**Anaphase-promoting complex subunit 11 (Anapc11) in Mus musculus [Q9CPX9]**

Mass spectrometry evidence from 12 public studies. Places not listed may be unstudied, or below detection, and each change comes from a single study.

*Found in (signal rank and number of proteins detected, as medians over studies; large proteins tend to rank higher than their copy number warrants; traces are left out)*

* spinal cord stem cell cultures [rank 2400 of 7700 (1 study)]
* glomerulus [rank 2300 of 6300 (1 study)]
* microglia [rank 3400 of 7000 (1 study)]
* BV-2 cells [rank 4100 of 8100 (1 study)]
* colon [rank 6100 of 8800 (1 study)]

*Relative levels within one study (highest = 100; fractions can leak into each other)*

* fractions of neural stem cells: cytosol 100, whole 77, nucleus 35

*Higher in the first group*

* anti-CD40 + IL-4 (40 h) vs naive, in B cells purified from lymph nodes of adult C57BL/6 mice: 1.8-fold (n=3)
* anti-IgM + anti-CD40 + IL-4 (40 h) vs naive, in B cells purified from lymph nodes of adult C57BL/6 mice: 1.7-fold (n=3)
* anti-IgM + IL-4 (40 h) vs naive, in B cells purified from lymph nodes of adult C57BL/6 mice: 2.3-fold (n=3)
* CD3/CD28 activation for 24 h vs non-stimulated, empty vector, in primary CD4+ T cells from mice transduced with an empty vector: 1.6-fold (n=4)
* CD3/CD28 activation for 48 h vs non-stimulated, empty vector, in primary CD4+ T cells from mice transduced with an empty vector: 2.2-fold (n=4)
* CD3/CD28 stimulation for 48 h vs not stimulated, Foxk1 knockout, in CD8+ T cells from wild-type mice: 2-fold (n=4)
* CYLD-deficient vs wild-type, day 4 of reprogramming, in mouse embryonic fibroblasts and early iPSC colonies during reprogramming with Yamanaka factors: 1.8-fold (n=3)
* 48 h vs 0 h, in mouse embryonic stem cell-derived gastruloids: 1.6-fold (n=3)

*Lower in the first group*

* rapamycin vs no rapamycin, both with anti-IgM + anti-CD40 + IL-4, in primary B cells from mouse lymph nodes, activated in culture: 3.5-fold (n=3)
* anti-CD40 (40 h) vs naive, in B cells purified from lymph nodes of adult C57BL/6 mice: 1.9-fold (n=3)
* 4 weeks vs 1 week of age, in kidney of C57BL/6J mice: 2.1-fold (n=10)

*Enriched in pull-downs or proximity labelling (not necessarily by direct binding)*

* APEX2-CDK3 proximity labeling vs control AAV, in biotin-phenol proximity-labeled streptavidin pull-downs from AAV-infected primary mouse cortical neurons: quantified only in APEX2-CDK3 (n=3)

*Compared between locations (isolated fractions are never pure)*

* nucleus vs whole cell input, in mouse neural stem cells: 2.1-fold lower (n=4)
* nucleus vs cytosol, in mouse neural stem cells: 2.8-fold lower (n=4)